**B2R514, COP9 signalosome complex subunit 6 in Homo sapiens**

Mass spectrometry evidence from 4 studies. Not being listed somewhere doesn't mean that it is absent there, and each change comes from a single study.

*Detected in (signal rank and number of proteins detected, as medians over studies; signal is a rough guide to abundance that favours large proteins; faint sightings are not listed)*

* HMC3 cells; #1500 of 8200 (1 study)
* gingival fibroblasts (Homo sapiens with Human alphaherpesvirus 1); #1700 of 5200 (1 study)

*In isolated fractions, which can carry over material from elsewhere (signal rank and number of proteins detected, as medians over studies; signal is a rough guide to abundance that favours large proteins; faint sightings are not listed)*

* Man-13 embryonic stem cells, culture medium; #82 of 2300 (1 study)

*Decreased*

* human induced pluripotent stem cells undergoing hepatogenic differentiation | day 12 of HC3X differentiation vs day 0 undifferentiated | 1.5× (n=4)